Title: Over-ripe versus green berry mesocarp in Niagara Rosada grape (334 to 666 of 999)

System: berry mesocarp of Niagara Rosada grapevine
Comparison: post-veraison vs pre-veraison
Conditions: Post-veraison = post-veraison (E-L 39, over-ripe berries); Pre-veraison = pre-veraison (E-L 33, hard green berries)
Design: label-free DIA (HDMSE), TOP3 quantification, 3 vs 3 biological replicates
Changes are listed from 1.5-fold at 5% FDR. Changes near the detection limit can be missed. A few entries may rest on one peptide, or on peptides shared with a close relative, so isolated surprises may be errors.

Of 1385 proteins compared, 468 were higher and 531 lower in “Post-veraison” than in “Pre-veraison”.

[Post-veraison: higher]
VIT_19s0014g01520 DJ-1/PfpI domain-containing protein: 5-fold, 3/3 agree
VIT_08s0007g01660 Protein SSUH2-like: 4.9-fold, 3/3 agree
VIT_12s0028g00930 Glutathione transferase: 4.9-fold, 3/3 agree
VIT_18s0001g10780 Succinate dehydrogenase subunit 5, mitochondrial: 4.9-fold, 3/3 agree
VIT_02s0087g00400 Pectin acetylesterase: 4.9-fold, 3/3 agree
PIP2-1 Aquaporin: 4.9-fold, 3/3 agree
VIT_04s0008g05120 Abhydrolase_2 domain-containing protein: 4.8-fold, 3/3 agree
VIT_16s0050g02450 UBA domain-containing protein: 4.6-fold, 3/3 agree
VIT_07s0104g00440 DLH domain-containing protein: 4.6-fold, 3/3 agree
VIT_03s0038g02500 SKP1-like protein: 4.5-fold, 3/3 agree
VIT_02s0025g03100 PKS_ER domain-containing protein: 4.4-fold, 3/3 agree
VIT_03s0038g02830 Importin N-terminal domain-containing protein: 4.4-fold, 3/3 agree
VIT_08s0032g00470 Beta-glucosidase BoGH3B: 4.4-fold, 3/3 agree
VIT_19s0090g01490 Glycerophosphodiester phosphodiesterase: 4.4-fold, 3/3 agree
VIT_05s0049g01360 PAP_fibrillin domain-containing protein: 4.4-fold, 3/3 agree
VIT_17s0000g04910 beta-aspartyl-peptidase: 4.4-fold, 3/3 agree
VIT_19s0014g04660 NAD(P)H dehydrogenase (quinone): 4.4-fold, 3/3 agree
VIT_01s0011g04140 PB1 domain-containing protein: 4.3-fold, 3/3 agree
VIT_14s0066g00180 Ras-related protein RABB1b: 4.3-fold, 3/3 agree
VIT_05s0077g02040 FAA_hydrolase domain-containing protein: 4.3-fold, 3/3 agree
VIT_17s0000g00580 Calmodulin: 4.3-fold, 3/3 agree
VIT_03s0038g03680 Ubiquitin domain-containing protein DSK2b: 4.2-fold, 3/3 agree
VIT_00s0601g00030 ADP-ribosylation factor-like protein 8a: 4.2-fold, 3/3 agree
VIT_17s0000g05820 UBC core domain-containing protein: 4.2-fold, 3/3 agree
VIT_08s0040g00470 Calmodulin: 4.2-fold, 3/3 agree
VIT_03s0063g01290 Fe2OG dioxygenase domain-containing protein: 4.1-fold, 3/3 agree
VIT_06s0004g03140 Isovaleryl-CoA dehydrogenase, mitochondrial: 4.1-fold, 3/3 agree
VIT_04s0008g07400 NAD(P)-bd_dom domain-containing protein: 4.1-fold, 3/3 agree
VIT_09s0002g00340 Alanine transaminase: 4.1-fold, 3/3 agree
VIT_03s0091g00970 ADP-ribosylation factor-like protein 8a: 4-fold, 3/3 agree
VIT_03s0063g02420 Ras-related protein Rab7: 4-fold, 3/3 agree
VIT_08s0056g00500 Uncharacterized protein: 3.9-fold, 3/3 agree
VIT_12s0178g00200 Actin-101: 3.9-fold, 3/3 agree
VIT_19s0014g01890 PKS_ER domain-containing protein: 3.9-fold, 3/3 agree
VIT_01s0127g00560 protein-disulfide reductase: 3.9-fold, 3/3 agree
VIT_13s0067g00180 Lactamase_B domain-containing protein: 3.8-fold, 3/3 agree
VIT_03s0180g00010 Cysteine protease: 3.8-fold, 3/3 agree
VIT_19s0090g00380 Ubiquitin thioesterase OTU1: 3.7-fold, 3/3 agree
VIT_18s0001g03230 N-acyl-L-amino-acid amidohydrolase: 3.7-fold, 3/3 agree
VIT_08s0217g00100 Pyruvate decarboxylase: 3.7-fold, 3/3 agree
VIT_18s0001g15450 Alcohol dehydrogenase 1: 3.7-fold, 3/3 agree
VIT_11s0016g04290 ECH_2 domain-containing protein: 3.7-fold, 3/3 agree
VIT_00s0404g00080 Vacuolar protein sorting-associated protein 28 homolog: 3.6-fold, 3/3 agree
VIT_14s0030g01720 ChrR-like cupin domain-containing protein: 3.6-fold, 3/3 agree
VIT_08s0040g03100 GST N-terminal domain-containing protein: 3.6-fold, 3/3 agree
VIT_04s0023g00590 4-hydroxy-4-methyl-2-oxoglutarate aldolase: 3.6-fold, 3/3 agree
VIT_05s0062g00840 Ras-related protein RABA5e: 3.6-fold, 3/3 agree
VIT_18s0001g00180 Protein kinase domain-containing protein: 3.6-fold, 3/3 agree
VIT_19s0027g00780 NADH dehydrogenase [ubiquinone] flavoprotein 1, mitochondrial: 3.6-fold, 3/3 agree
VIT_00s0532g00030 Thioredoxin domain-containing protein: 3.6-fold, 3/3 agree
VIT_18s0001g15090 Ras-related protein RABC1: 3.6-fold, 3/3 agree
VIT_00s1506g00010 Uncharacterized protein: 3.6-fold, 3/3 agree
VIT_08s0058g00870 Protein LURP-one-related 15: 3.5-fold, 3/3 agree
PFK ATP-dependent 6-phosphofructokinase: 3.5-fold, 3/3 agree
VIT_19s0085g00720 3-deoxy-8-phosphooctulonate synthase: 3.5-fold, 3/3 agree
VIT_11s0016g01070 Thiol protease aleurain-like: 3.5-fold, 3/3 agree
VIT_18s0001g02260 Proteasome subunit beta: 3.5-fold, 3/3 agree
VIT_01s0011g01420 UDP-N-acetylglucosamine diphosphorylase 1: 3.4-fold, 3/3 agree
VIT_02s0025g01580 UDP-glucose 4-epimerase: 3.4-fold, 3/3 agree
VIT_09s0002g02400 PRA1 family protein: 3.4-fold, 3/3 agree
VIT_10s0092g00120 Gamma-soluble NSF attachment protein: 3.4-fold, 3/3 agree
VIT_19s0090g00430 Ubiquitin-like domain-containing protein: 3.4-fold, 3/3 agree
VIT_09s0018g01940 Pyruvate dehydrogenase E1 component subunit alpha: 3.3-fold, 3/3 agree
VIT_02s0025g04560 Amine oxidase: 3.3-fold, 3/3 agree
VIT_16s0100g00300 PKS_ER domain-containing protein: 3.3-fold, 3/3 agree
VIT_04s0008g01910 Ferredoxin-like protein: 3.3-fold, 3/3 agree
VIT_13s0074g00770 HMA domain-containing protein: 3.3-fold, 3/3 agree
VIT_14s0066g00960 Glutaredoxin domain-containing protein: 3.2-fold, 3/3 agree
VIT_08s0007g07000 Dirigent protein: 3.2-fold, 3/3 agree
VIT_05s0077g02020 AB hydrolase-1 domain-containing protein: 3.2-fold, 3/3 agree
VIT_19s0015g01190 UBC core domain-containing protein: 3.2-fold, 3/3 agree
VIT_14s0030g02060 Aldo_ket_red domain-containing protein: 3.2-fold, 3/3 agree
VIT_18s0001g14860 SKP1-like protein: 3.1-fold, 3/3 agree
VIT_18s0001g06200 Serine/threonine-protein phosphatase 2A activator: 3.1-fold, 3/3 agree
VIT_04s0008g07320 Protein-serine/threonine phosphatase: 3.1-fold, 3/3 agree
VIT_07s0031g02350 Auxilin-related protein 2: 3.1-fold, 3/3 agree
VIT_14s0030g01560 Cysteine synthase: 3-fold, 3/3 agree
VIT_17s0000g09690 Protein-L-isoaspartate O-methyltransferase: 3-fold, 3/3 agree
VIT_06s0080g00980 Secoisolariciresinol dehydrogenase: 3-fold, 3/3 agree
VIT_18s0001g01640 UTP-monosaccharide-1-phosphate uridylyltransferase: 3-fold, 3/3 agree
VIT_08s0007g01430 Usp domain-containing protein: 3-fold, 3/3 agree
VIT_17s0000g08140 Protein kinase domain-containing protein: 3-fold, 3/3 agree
VIT_19s0014g02840 3-deoxy-manno-octulosonate cytidylyltransferase: 3-fold, 3/3 agree
VIT_00s0131g00250 Uncharacterized protein: 3-fold, 3/3 agree
VIT_13s0073g00610 Ubiquitinyl hydrolase 1: 3-fold, 3/3 agree
VIT_16s0098g00850 Caffeic acid 3-O-methyltransferase: 3-fold, 3/3 agree
VIT_11s0065g00140 Protein kinase domain-containing protein: 2.9-fold, 3/3 agree
VIT_03s0038g03270 Protein kinase domain-containing protein: 2.9-fold, 3/3 agree
VIT_05s0020g04080 Acireductone dioxygenase 2: 2.9-fold, 3/3 agree
VIT_06s0004g05430 Tropinone reductase-like, chloroplastic: 2.9-fold, 3/3 agree
VIT_08s0056g00710 HIT domain-containing protein: 2.9-fold, 3/3 agree
VIT_08s0007g07240 Importin N-terminal domain-containing protein: 2.8-fold, 3/3 agree
VIT_02s0025g03540 Tubulin beta chain: 2.8-fold, 3/3 agree
VIT_06s0009g00980 Abhydrolase_3 domain-containing protein: 2.8-fold, 3/3 agree
VIT_04s0008g06320 Protein MEMO1: 2.8-fold, 3/3 agree
VIT_05s0020g03450 40S ribosomal protein S18: 2.8-fold, 3/3 agree
VIT_02s0012g02050 PAP_fibrillin domain-containing protein: 2.8-fold, 3/3 agree
VIT_12s0057g01470 Ras-related protein RABB1c: 2.8-fold, 3/3 agree
VIT_02s0033g01060 Methanol O-anthraniloyltransferase: 2.8-fold, 3/3 agree
VIT_01s0011g06130 Endoplasmic reticulum transmembrane protein: 2.8-fold, 3/3 agree
VIT_01s0011g04990 Protein groES: 2.8-fold, 3/3 agree
VIT_15s0048g01000 Epimerase domain-containing protein: 2.7-fold, 2/2 agree
VIT_19s0177g00220 Electron transfer flavoprotein subunit alpha: 2.7-fold, 3/3 agree
VIT_19s0014g01640 Malate dehydrogenase: 2.7-fold, 3/3 agree
VIT_03s0063g00830 Abhydrolase_3 domain-containing protein: 2.7-fold, 3/3 agree
VIT_06s0004g00500 TOG domain-containing protein: 2.7-fold, 3/3 agree
VIT_05s0062g01180 Importin N-terminal domain-containing protein: 2.7-fold, 3/3 agree
VIT_16s0022g00640 BAG family molecular chaperone regulator 7: 2.7-fold, 3/3 agree
VIT_14s0066g01320 Formate dehydrogenase, mitochondrial: 2.7-fold, 3/3 agree
VIT_08s0007g05370 Str_synth domain-containing protein: 2.7-fold, 3/3 agree
VIT_14s0006g01660 Pyridoxal kinase: 2.7-fold, 3/3 agree
VIT_13s0019g01090 Triosephosphate isomerase, cytosolic: 2.7-fold, 3/3 agree
VIT_18s0001g01030 protein-disulfide reductase: 2.7-fold, 3/3 agree
VIT_17s0000g06580 V-SNARE domain-containing protein: 2.7-fold, 3/3 agree
VIT_18s0001g11270 SERPIN domain-containing protein: 2.7-fold, 3/3 agree
VIT_05s0062g00210 V-type proton ATPase subunit F: 2.6-fold, 3/3 agree
VIT_10s0071g01100 Alpha-galactosidase: 2.6-fold, 3/3 agree
VIT_01s0011g03680 Usp domain-containing protein: 2.6-fold, 3/3 agree
VIT_01s0011g02200 Glutamine synthetase: 2.6-fold, 3/3 agree
VIT_01s0026g01640 PHB domain-containing protein: 2.6-fold, 3/3 agree
VIT_04s0008g00490 Profilin: 2.6-fold, 3/3 agree
VIT_11s0016g02950 Profilin: 2.6-fold, 3/3 agree
VIT_16s0098g01230 Cytochrome b5 heme-binding domain-containing protein: 2.6-fold, 3/3 agree
VIT_09s0002g08670 Acetylornithine transaminase: 2.6-fold, 3/3 agree
VIT_01s0010g02750 Lipoxygenase: 2.6-fold, 3/3 agree
VIT_00s0301g00170 PKS_ER domain-containing protein: 2.6-fold, 3/3 agree
VIT_14s0036g00050 DUF3700 domain-containing protein: 2.5-fold, 3/3 agree
VIT_05s0020g04130 Aldo_ket_red domain-containing protein: 2.5-fold, 3/3 agree
VIT_09s0002g01610 Midasin: 2.5-fold, 3/3 agree
VIT_04s0023g02310 Salicylate carboxymethyltransferase: 2.5-fold, 3/3 agree
VIT_01s0011g03690 Usp domain-containing protein: 2.5-fold, 3/3 agree
VIT_17s0000g09870 MI domain-containing protein: 2.5-fold, 3/3 agree
VIT_15s0046g03570 Short-chain dehydrogenase/reductase: 2.5-fold, 3/3 agree
VIT_16s0098g01630 Importin N-terminal domain-containing protein: 2.5-fold, 3/3 agree
VIT_10s0116g00290 SEP domain-containing protein: 2.5-fold, 3/3 agree
VIT_13s0064g01050 ADP/ATP translocase: 2.5-fold, 3/3 agree
PIP1 Putative aquaporin: 2.5-fold, 3/3 agree
VIT_04s0079g00610 Usp domain-containing protein: 2.5-fold, 3/3 agree
VIT_04s0008g02850 Proteasome subunit beta: 2.5-fold, 3/3 agree
VIT_01s0010g03790 NTF2 domain-containing protein: 2.5-fold, 3/3 agree
VIT_04s0044g01130 Alcohol dehydrogenase 1: 2.5-fold, 3/3 agree
VIT_09s0002g03620 Malic enzyme: 2.5-fold, 3/3 agree
VIT_05s0077g01430 Importin subunit alpha: 2.5-fold, 3/3 agree
VIT_04s0008g00760 PITH domain-containing protein: 2.5-fold, 3/3 agree
VIT_04s0008g03770 Aspartate aminotransferase: 2.4-fold, 3/3 agree
VIT_14s0128g00370 Serine--tRNA ligase: 2.4-fold, 3/3 agree
VIT_06s0004g04800 Triosephosphate isomerase, cytosolic: 2.4-fold, 3/3 agree
VIT_14s0030g01980 Aldo_ket_red domain-containing protein: 2.4-fold, 3/3 agree
VIT_14s0060g01920 PUA domain-containing protein: 2.4-fold, 3/3 agree
VIT_01s0011g00570 X8 domain-containing protein: 2.4-fold, 3/3 agree
VIT_17s0000g01780 Mitochondrial pyruvate carrier: 2.4-fold, 3/3 agree
VIT_11s0016g03210 Malic enzyme: 2.4-fold, 3/3 agree
VIT_06s0004g04930 Oxysterol-binding protein-related protein 3C: 2.4-fold, 3/3 agree
VIT_00s0203g00200 Usp domain-containing protein: 2.4-fold, 3/3 agree
VIT_00s0199g00140 14_3_3 domain-containing protein: 2.4-fold, 3/3 agree
VIT_03s0038g01930 Peptidyl-prolyl cis-trans isomerase: 2.4-fold, 3/3 agree
VIT_12s0059g02370 SUI1 domain-containing protein: 2.4-fold, 3/3 agree
VIT_18s0001g07230 Protein CutA, chloroplastic: 2.3-fold, 3/3 agree
VIT_02s0025g01330 Rhamnogalacturonase A/B/Epimerase-like pectate lyase domain-containing protein: 2.3-fold, 3/3 agree
VIT_16s0022g02100 Embryo-specific protein ATS3B: 2.3-fold, 3/3 agree
VIT_08s0007g00120 UBC core domain-containing protein: 2.3-fold, 3/3 agree
VIT_12s0035g01900 Pectinesterase: 2.3-fold, 3/3 agree
VIT_13s0019g00840 UDP-glucuronate decarboxylase: 2.3-fold, 3/3 agree
VIT_02s0025g02010 PCI domain-containing protein: 2.3-fold, 3/3 agree
VIT_09s0002g03250 Profilin: 2.3-fold, 3/3 agree
VIT_05s0077g01070 Usp domain-containing protein: 2.3-fold, 3/3 agree
VIT_13s0067g03470 GST N-terminal domain-containing protein: 2.3-fold, 3/3 agree

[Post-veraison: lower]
VIT_19s0014g02750 Vesicle-fusing ATPase: 6-fold, 3/3 agree
VIT_05s0029g00440 RRM domain-containing protein: 6-fold, 3/3 agree
VIT_19s0177g00310 Tryptophan synthase: 5.9-fold, 3/3 agree
VIT_15s0046g03200 RNA helicase: 5.9-fold, 3/3 agree
VIT_17s0000g03570 Small nuclear ribonucleoprotein E: 5.9-fold, 3/3 agree
VIT_14s0060g02410 ACB domain-containing protein: 5.9-fold, 2/2 agree
atpA ATP synthase subunit alpha, chloroplastic: 5.8-fold, 3/3 agree
VIT_19s0014g04710 MORF/ORRM1/DAG-like MORF domain-containing protein: 5.8-fold, 2/2 agree
VIT_01s0127g00260 ATP citrate synthase: 5.8-fold, 3/3 agree
VIT_03s0063g00860 Carboxypeptidase: 5.7-fold, 3/3 agree
VIT_05s0020g04480 Pyruvate kinase: 5.7-fold, 2/2 agree
VIT_01s0011g02180 RRM domain-containing protein: 5.6-fold, 3/3 agree
VIT_13s0064g00460 DUF642 domain-containing protein: 5.6-fold, 3/3 agree
VIT_07s0031g00210 Polyadenylate-binding protein: 5.6-fold, 3/3 agree
VIT_19s0015g01720 Fructose-bisphosphate aldolase: 5.5-fold, 3/3 agree
VIT_13s0084g00820 Peptidase A1 domain-containing protein: 5.5-fold, 3/3 agree
VIT_18s0076g00360 Serine decarboxylase: 5.4-fold, 3/3 agree
VIT_09s0002g03930 RuBisCO large subunit-binding protein subunit beta, chloroplastic: 5.4-fold, 3/3 agree
VIT_16s0050g01160 S10_plectin domain-containing protein: 5.4-fold, 3/3 agree
VIT_18s0001g00760 Plastocyanin: 5.4-fold, 3/3 agree
VIT_11s0016g00290 Pectinesterase: 5.3-fold, 3/3 agree
VIT_13s0147g00220 ACT domain-containing protein: 5.3-fold, 3/3 agree
VIT_00s0203g00140 PB1 domain-containing protein: 5.3-fold, 3/3 agree
VIT_14s0060g02340 Luminal-binding protein 5: 5.3-fold, 3/3 agree
VIT_06s0004g02330 Assimilatory sulfite reductase (ferredoxin): 5.3-fold, 3/3 agree
VIT_15s0048g01390 Abhydrolase_3 domain-containing protein: 5.2-fold, 3/3 agree
VIT_06s0004g00040 Transcription factor Pur-alpha 1: 5.2-fold, 3/3 agree
VIT_11s0016g00020 Eukaryotic translation initiation factor 5A: 5.1-fold, 3/3 agree
VIT_03s0088g00380 Tubulin alpha chain: 5-fold, 3/3 agree
VIT_16s0022g01460 Ribosomal_S10 domain-containing protein: 5-fold, 3/3 agree
VIT_17s0000g09840 Adenosylhomocysteinase: 5-fold, 3/3 agree
VIT_17s0000g06450 Ribulose-phosphate 3-epimerase: 5-fold, 3/3 agree
VIT_11s0016g01770 Mitogen-activated protein kinase kinase 2: 4.9-fold, 2/2 agree
VIT_10s0003g03180 Phospho-N-acetylmuramoyl-pentapeptide-transferase-like: 4.9-fold, 3/3 agree
VIT_02s0025g05140 ATP-dependent Clp protease proteolytic subunit: 4.8-fold, 3/3 agree
VIT_01s0011g01570 Coatomer subunit delta: 4.8-fold, 3/3 agree
VIT_18s0001g12780 Ornithine carbamoyltransferase: 4.8-fold, 3/3 agree
VIT_18s0001g10040 Leucine-rich repeat-containing N-terminal plant-type domain-containing protein: 4.8-fold, 3/3 agree
VIT_01s0010g02670 3-oxoacyl-[acyl-carrier-protein] reductase: 4.7-fold, 3/3 agree
VIT_08s0007g00840 ATPase_AAA_core domain-containing protein: 4.7-fold, 3/3 agree
VIT_04s0023g03010 Fructose-bisphosphate aldolase: 4.7-fold, 3/3 agree
VIT_01s0026g01720 Single-stranded DNA-binding protein WHY1, chloroplastic: 4.6-fold, 2/2 agree
VIT_07s0031g03220 Patellin-3: 4.6-fold, 3/3 agree
VIT_17s0000g04540 Phosphopyruvate hydratase: 4.6-fold, 3/3 agree
VIT_01s0026g02650 K Homology domain-containing protein: 4.5-fold, 3/3 agree
VIT_03s0063g01110 Semialdhyde_dh domain-containing protein: 4.5-fold, 3/3 agree
VIT_18s0001g14230 Phosphotransferase: 4.4-fold, 3/3 agree
psbC Photosystem II CP43 reaction center protein: 4.4-fold, 3/3 agree
VIT_03s0097g00530 Heat shock 70 kDa protein, mitochondrial: 4.3-fold, 3/3 agree
VIT_12s0055g01110 Chlorophyll a-b binding protein, chloroplastic: 4.3-fold, 3/3 agree
VIT_01s0150g00190 Transaldolase: 4.2-fold, 3/3 agree
VIT_05s0020g02240 At4g15545-like C-terminal domain-containing protein: 4.1-fold, 3/3 agree
VIT_14s0066g00140 RRM domain-containing protein: 4.1-fold, 3/3 agree
VIT_04s0023g00780 Membrane-associated 30 kDa protein, chloroplastic: 4.1-fold, 3/3 agree
VIT_12s0028g02340 Ketol-acid reductoisomerase: 4.1-fold, 3/3 agree
VIT_02s0025g04610 RmlD_sub_bind domain-containing protein: 4-fold, 3/3 agree
VIT_01s0011g00160 UDP-arabinopyranose mutase: 4-fold, 3/3 agree
VIT_03s0180g00070 Cyclase-like protein 2: 4-fold, 3/3 agree
VIT_07s0104g01800 Glutathione transferase: 4-fold, 3/3 agree
VIT_17s0000g08070 Aldedh domain-containing protein: 4-fold, 3/3 agree
VIT_13s0067g02060 Lipoyl-binding domain-containing protein: 4-fold, 3/3 agree
VIT_04s0023g00760 Biotin carboxyl carrier protein of acetyl-CoA carboxylase: 3.9-fold, 3/3 agree
VIT_10s0003g01640 NAD(P)-binding domain-containing protein: 3.9-fold, 3/3 agree
VIT_16s0098g00610 SAM domain-containing protein: 3.9-fold, 3/3 agree
VIT_12s0121g00230 Fn3_like domain-containing protein: 3.9-fold, 3/3 agree
VIT_08s0007g02190 Chlorophyll a-b binding protein, chloroplastic: 3.9-fold, 3/3 agree
VIT_00s0389g00020 ACOX domain-containing protein: 3.9-fold, 3/3 agree
VIT_17s0000g03310 Stromal 70 kDa heat shock-related protein, chloroplastic: 3.8-fold, 3/3 agree
VIT_19s0085g00880 Succinate-semialdehyde dehydrogenase: 3.8-fold, 3/3 agree
VIT_19s0015g01010 Farnesyl pyrophosphate synthase 1: 3.8-fold, 3/3 agree
VIT_05s0020g00720 Protein kinase domain-containing protein: 3.7-fold, 3/3 agree
VIT_03s0038g02130 Uncharacterized protein: 3.7-fold, 3/3 agree
VIT_09s0002g00610 40S ribosomal protein SA: 3.7-fold, 3/3 agree
VIT_18s0001g12290 Outer envelope pore protein 24, chloroplastic: 3.7-fold, 2/2 agree
VIT_07s0031g01230 Ribosomal_L7Ae domain-containing protein: 3.7-fold, 3/3 agree
VIT_08s0040g01870 60S ribosomal protein L12: 3.6-fold, 3/3 agree
VIT_04s0023g00820 ER membrane protein complex subunit 10: 3.6-fold, 3/3 agree
VIT_04s0008g02320 Coatomer subunit beta: 3.6-fold, 3/3 agree
VIT_06s0004g04510 Heat shock cognate 70 kDa protein: 3.6-fold, 3/3 agree
VIT_14s0171g00490 Glucose-6-phosphate 1-dehydrogenase: 3.6-fold, 3/3 agree
VIT_17s0000g07610 NADH-ubiquinone reductase complex 1 MLRQ subunit: 3.6-fold, 2/2 agree
VIT_04s0069g00300 Uncharacterized protein: 3.6-fold, 3/3 agree
VIT_04s0008g01750 KH type-2 domain-containing protein: 3.5-fold, 3/3 agree
VIT_13s0019g00530 40S ribosomal protein S15a: 3.5-fold, 3/3 agree
VIT_11s0016g00470 Sucrose synthase: 3.5-fold, 3/3 agree
atpB ATP synthase subunit beta, chloroplastic: 3.5-fold, 3/3 agree
VIT_18s0001g02740 Photosystem II 22 kDa protein, chloroplastic: 3.5-fold, 3/3 agree
VIT_06s0004g05230 NAD(P)-bd_dom domain-containing protein: 3.5-fold, 3/3 agree
VIT_03s0038g02320 L-ascorbate peroxidase: 3.5-fold, 3/3 agree
VIT_18s0122g00960 Glyceraldehyde-3-phosphate dehydrogenase: 3.5-fold, 3/3 agree
VIT_17s0000g02860 Tr-type G domain-containing protein: 3.5-fold, 3/3 agree
VIT_02s0025g00340 Pyr_redox_2 domain-containing protein: 3.5-fold, 3/3 agree
VIT_00s0220g00110 Acetohydroxy-acid synthase small subunit: 3.5-fold, 3/3 agree
VIT_01s0011g03450 Alpha-xylosidase 1: 3.5-fold, 3/3 agree
VIT_15s0021g00480 Dynamin-related protein 1E: 3.5-fold, 3/3 agree
VIT_07s0005g04970 NADH dehydrogenase [ubiquinone] 1 alpha subcomplex subunit 13: 3.5-fold, 3/3 agree
VIT_03s0091g00740 EGF_CA domain-containing protein: 3.5-fold, 2/2 agree
VIT_03s0063g00070 Polyadenylate-binding protein: 3.4-fold, 3/3 agree
VIT_06s0004g05920 Proliferating cell nuclear antigen: 3.4-fold, 3/3 agree
VIT_03s0091g00700 ATP-dependent Clp protease proteolytic subunit: 3.4-fold, 3/3 agree
VIT_04s0043g00440 Ribosomal_S7 domain-containing protein: 3.4-fold, 3/3 agree
VIT_18s0001g10170 Polyadenylate-binding protein: 3.3-fold, 3/3 agree
VIT_05s0020g03180 Photosystem I reaction center subunit II, chloroplastic: 3.3-fold, 3/3 agree
VIT_19s0090g00390 Reactive Intermediate Deaminase A, chloroplastic: 3.3-fold, 3/3 agree
VIT_06s0004g01910 ADP/ATP translocase: 3.3-fold, 3/3 agree
VIT_17s0000g01690 Argininosuccinate synthase: 3.3-fold, 3/3 agree
VIT_13s0019g04140 Chlorophyll a-b binding protein, chloroplastic: 3.3-fold, 3/3 agree
VIT_19s0014g01570 RRM domain-containing protein: 3.3-fold, 3/3 agree
VIT_06s0004g07060 E1 ubiquitin-activating enzyme: 3.2-fold, 3/3 agree
VIT_07s0005g03980 RRM domain-containing protein: 3.2-fold, 3/3 agree
VIT_16s0050g00850 C2 domain-containing protein: 3.2-fold, 3/3 agree
VIT_04s0008g05990 Threonine synthase: 3.2-fold, 3/3 agree
VIT_17s0000g08410 Peroxisomal membrane protein PEX14: 3.2-fold, 3/3 agree
VIT_03s0038g03110 SEC1 family transport protein SLY1: 3.2-fold, 3/3 agree
VIT_09s0002g01710 Coatomer subunit zeta: 3.1-fold, 3/3 agree
VIT_17s0000g02450 Tubulin beta chain: 3.1-fold, 3/3 agree
VIT_01s0127g00740 Pterin-binding domain-containing protein: 3.1-fold, 3/3 agree
VIT_03s0063g02450 Coatomer subunit gamma: 3.1-fold, 3/3 agree
VIT_03s0180g00130 D-3-phosphoglycerate dehydrogenase: 3.1-fold, 3/3 agree
VIT_12s0035g01160 Leucine--tRNA ligase: 3.1-fold, 3/3 agree
VIT_11s0052g01030 Mitochondrial outer membrane protein porin 6: 3.1-fold, 3/3 agree
VIT_09s0002g02150 CAF1C_H4-bd domain-containing protein: 3.1-fold, 3/3 agree
VIT_00s0904g00010 16 kDa subunit of oxygen evolving system of photosystem II: 3.1-fold, 3/3 agree
VIT_19s0014g03660 Chlorophyll a-b binding protein, chloroplastic: 3-fold, 3/3 agree
VIT_02s0241g00140 Putative serine/threonine kinase: 3-fold, 3/3 agree
VIT_00s0264g00030 Aconitate hydratase: 3-fold, 3/3 agree
VIT_13s0019g02360 Delta-1-pyrroline-5-carboxylate synthase: 3-fold, 3/3 agree
VIT_03s0038g02090 PLCXc domain-containing protein: 3-fold, 3/3 agree
VIT_10s0042g01220 Protein-synthesizing GTPase: 3-fold, 3/3 agree
VIT_07s0104g00410 DLH domain-containing protein: 3-fold, 3/3 agree
VIT_18s0001g07340 Peptidase A1 domain-containing protein: 3-fold, 2/2 agree
VIT_14s0006g03200 T-complex protein 1 subunit zeta 1: 3-fold, 3/3 agree
VIT_07s0191g00030 Ras-related protein Rab11A: 3-fold, 3/3 agree
VIT_06s0004g02890 Protein disulfide-isomerase: 2.9-fold, 3/3 agree
VIT_18s0001g00470 L-ascorbate oxidase-like: 2.9-fold, 3/3 agree
VIT_02s0012g01330 Arf-GAP domain-containing protein: 2.9-fold, 3/3 agree
VIT_10s0003g01240 14_3_3 domain-containing protein: 2.9-fold, 3/3 agree
VIT_09s0002g06100 MPN domain-containing protein: 2.9-fold, 3/3 agree
VIT_16s0022g01440 Transketolase: 2.9-fold, 3/3 agree
VIT_06s0080g00880 Nicalin: 2.9-fold, 3/3 agree
VIT_16s0098g00830 NAC-A/B domain-containing protein: 2.9-fold, 3/3 agree
VIT_10s0003g03830 (S)-2-hydroxy-acid oxidase: 2.9-fold, 3/3 agree
VIT_00s0264g00100 Phospholipase D: 2.9-fold, 3/3 agree
VIT_00s0207g00210 33 kDa subunit of oxygen evolving system of photosystem II: 2.9-fold, 3/3 agree
VIT_12s0035g01740 Dynamin GTPase: 2.9-fold, 3/3 agree
VIT_02s0025g00310 S10_plectin domain-containing protein: 2.9-fold, 3/3 agree
VIT_09s0002g04810 Coatomer subunit beta': 2.9-fold, 3/3 agree
VIT_14s0006g01410 PfkB domain-containing protein: 2.9-fold, 3/3 agree
VIT_08s0007g00530 NAD(P)-bd_dom domain-containing protein: 2.8-fold, 3/3 agree
VIT_05s0051g00720 acetyl-CoA C-acyltransferase: 2.8-fold, 3/3 agree
VIT_08s0007g02490 Thioredoxin-dependent peroxiredoxin: 2.8-fold, 3/3 agree
VIT_12s0028g03130 26S proteasome non-ATPase regulatory subunit 2 homolog: 2.8-fold, 3/3 agree
VIT_12s0028g01600 AAA domain-containing protein: 2.8-fold, 3/3 agree
VIT_06s0009g00810 beta-glucosidase: 2.8-fold, 3/3 agree
VIT_08s0056g00810 GrpE protein homolog: 2.8-fold, 3/3 agree
VIT_03s0097g00590 Mitochondrial import receptor subunit TOM40-1: 2.8-fold, 3/3 agree
VIT_06s0009g00260 Serine/threonine-protein phosphatase: 2.8-fold, 3/3 agree
VIT_13s0019g02530 Cucumisin: 2.7-fold, 3/3 agree
VIT_04s0079g00530 Isocitrate dehydrogenase: 2.7-fold, 3/3 agree
PURA Adenylosuccinate synthetase, chloroplastic: 2.7-fold, 3/3 agree
VIT_19s0014g01020 Plug_translocon domain-containing protein: 2.7-fold, 3/3 agree
VIT_09s0002g02330 Uncharacterized protein: 2.7-fold, 3/3 agree
VIT_18s0001g02510 Protein disulfide-isomerase: 2.7-fold, 3/3 agree
VIT_12s0028g02180 Phosphoenolpyruvate carboxylase: 2.7-fold, 3/3 agree
VIT_08s0040g02490 Ras-related protein RABE1c: 2.7-fold, 3/3 agree
VIT_04s0023g00670 W2 domain-containing protein: 2.7-fold, 3/3 agree